Positive-mode lipids in frozen serum from older non-diabetic men

Serum was drawn around 2000–2001 from fasted older men with normal body mass index, triglycerides, HDL and glucose, and stored at –80°C for about 15 years. Lipids were extracted with chloroform/methanol and measured by reversed-phase LC-MS in positive ion mode, which captures phosphatidylcholines, sphingomyelins, lysophosphatidylcholines and neutral glycerides carried in lipoproteins.

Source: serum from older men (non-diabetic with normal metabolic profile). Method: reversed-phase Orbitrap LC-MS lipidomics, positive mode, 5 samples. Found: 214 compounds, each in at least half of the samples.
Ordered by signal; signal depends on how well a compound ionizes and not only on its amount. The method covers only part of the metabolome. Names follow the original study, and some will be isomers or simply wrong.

PC 18:0_18:2 or PC 18:1_18:1
TG 16:1_18:1_18:1 or TG 16:0_18:1_18:2
TG 52:4
TG 16:0_18:1_18:1
PC 16:0/18:1
PC 16:0/20:4
PC 18:0/20:4
TG 18:1_18:1_18:2 or TG 18:0_18:2_18:2
TG 18:1_18:2_18:2
TG 50:3
PC 18:1_18:2 or PC 16:0_20:3
LPC 16:0
TG 16:0_16:0_18:2 or TG 16:0_16:1_18:1
TG 18:0_18:1_18:2 or TG 18:1_18:1_18:1
PC 16:0/22:6
SM 18:1;O2/24:1
TG 52:5
TG 18:2_18:2_18:2 or TG 18:1_18:2_18:3
SM 18:1;O2/16:0
PC 18:1/18:2
PC 18:0/20:3
PC 18:0/18:1
LPC 18:0
TG 16:0_16:0_18:1
LPC 18:2
TG 50:4
SM 18:1;O2/22:0
SM 18:2;O2/24:1
PC 18:0/22:6
SM 18:1;O2/20:0 or SM 16:1;O2/22:0
PC 18:2/18:2
PC 18:1_18:2 or PC 16:0/20:3
PC 16:0/20:5
TG 54:2
SM 18:1;O2/24:0
LPC 18:1
SM 18:1;O2/24:1 or SM 18:2;O2/24:0
TG 48:2
SM 18:1;O2/23:0
TG 16:0_18:0_18:1
SM 18:2;O2/16:0
SM 18:2;O2/22:0
TG 56:7
TG 54:7
TG 56:6
TG 14:0_16:0_18:1 or TG 16:0_16:0_16:1
SM 18:1;O2/18:0
PC 16:0/16:0
PC 16:1_18:2 or PC 16:0_18:3
SM 18:2;O2/23:0
TG 53:3
TG 15:0_18:1_18:2 or TG 16:1_17:1_18:1
TG 16:1_18:2_18:3
SM 18:1;O2/18:1
PC 18:2/20:4
PC 17:0/18:2
TG 51:2
PC 15:0/18:2
PC 14:0_16:0
SM 16:1;O2/16:0 or SM 16:1;O2/16:0 or SM 18:1;O2/14:0
PC 16:0/18:0
TG 53:2
LPC 20:4
PC 18:1_22:6
TG 17:1_18:1_18:2 or TG 17:0_18:2_18:2
SM 18:1;O2/21:0 or SM 16:1;O2/23:0
PC 18:0/22:5
SM 17:1;O2/24:1
PE P-18:0/20:4
TG 18:0_18:1_20:4
DG 18:1_18:2
TG 15:0_18:2_18:2 or TG 16:1_17:1_18:2
PC 18:0/22:4
TG 46:1
PE P-18:0/22:6
PE 18:0/20:4
TG 46:2
PC 17:0_20:4
PE 18:0/18:2
PC 18:2_19:0
DG 18:1_18:1
TG 16:0_17:0_18:1
TG 18:1_18:1_22:6 or TG 18:1_18:2_22:5
TG 17:1_18:2_18:2
PC 18:0_20:2 or PC 18:2_20:0
PC 17:0/18:1
TG 49:2
TG 18:0_18:0_18:1
TG 15:0_16:0_18:1
LPC 17:0
TG 16:0_16:0_18:0
TG 16:0_16:0_16:0
LPC 20:3
DG 18:2_18:2
TG 18:1_18:1_22:5
TG 18:1_18:1_20:1
LPC 22:6
TG 18:2_18:3_18:3
SM 19:1;O2/24:1
PE P-18:0/18:2
PE P-16:0/20:4
PC 15:0/18:1
LPC 16:1
Cer 18:1;O2/24:1
PC 15:0/20:3
DG 16:0_18:1
LPE 18:2
PC 18:2/22:6
SM 18:1;O2/17:0 or SM 19:1;O2/16:0
Cer 18:1;O2/22:0
PC 14:0/20:4
TG 15:0_18:2_18:3
TG 46:3
SM 18:2;O2/14:0
PE P-16:0/22:6
TG 52:7
DG 16:0_18:2
SM 18:2;O2/21:0
PC 17:0_20:3
TG 44:1
PC 18:2/22:5
PC 15:0/22:6
TG 16:0_18:0_18:0
LPE 20:4
SM 18:2;O2/18:1
TG 18:2_18:3_22:6
PE P-16:0/18:2
LPE 18:0
TG 56:2
PE 16:0/20:4
LPC 14:0
PC 16:1_22:6
SM 18:0;O2/18:0
PC 18:2_19:1 or PC 17:0_20:3
TG 17:1_18:2_18:3
PC 15:0/20:4
SM 18:1;O2/26:1
PE P-16:0/18:1
PE 16:0/18:2
TG 44:2
TG 14:1_18:2_18:3
LPE 16:0
LPC 15:0
LPE 18:1
PE 16:0/22:6
PC 18:2/20:5
PC 14:0/22:6
PE P-16:0/20:3
PC 17:0/22:5
PC 17:0/22:6
TG 12:0_16:0_16:0 or TG 14:0_14:0_16:0
PC 16:0_17:0
PE 18:1/18:2
TG 49:0
LPC 20:5
PE P-18:1/22:6
PE P-18:0/20:3
PE 18:0/22:6
PE P-18:0/18:1
TG 18:2_20:4_22:6
PE P-20:0/20:4
PC 20:4_22:6
LPC 20:1
TG 17:0_18:0_18:1
GalCer 18:1;O2/24:1
PE 16:0/20:5
PC 17:0/20:5
PC 15:0_16:0
LPC 18:3
Cer 18:0;O2/22:0
PE P-20:0/18:2
TG 18:1_18:1_22:1
DG 18:1_20:4
PE P-18:0/22:4
GalCer 18:1;O2/16:0
PE 16:0/18:1
TG 15:1_18:2_18:3
LPC 22:4
TG 15:0_18:2_22:6
TG 12:0_14:0_16:0
DG 16:1_18:2
TG 47:0
DG 18:2_20:4
PE P-20:0/22:6
TG 16:0_18:1_22:0
PE 16:0/18:3
LPC 17:1
DG 16:0_18:0
TG 42:1
TG 18:1_18:1_22:0
PC 14:0/14:0
TG 54:0
PC 16:1_18:3
LPC 20:0
PC 16:1_20:5
LPC 19:0
PC 15:0/16:1
DG 18:1_22:5
TG 12:0_12:0_16:0 or TG 12:0_14:0_14:0
PC 14:0/20:5
DG 18:1_20:1
DG 17:1_18:1
LPC 22:0
Cer 18:0;O2/20:0
PC 16:0/9:0;CHO
Cer 18:0;O2/18:0
MG 18:1
PC 16:0_18:3
PS 18:0_20:4
LPE 22:4
PC 18:0/18:3
PC 18:0_9:0;COOH
PC 18:0_5:0;COOH
PC 18:0_8:0;COOH | seen in 3 of 5

Phosphatidylcholines and triacylglycerols with 16:0, 18:1 and 18:2 chains dominate, with arachidonate-containing PCs and long-chain sphingomyelins also prominent, as expected for human serum lipoproteins.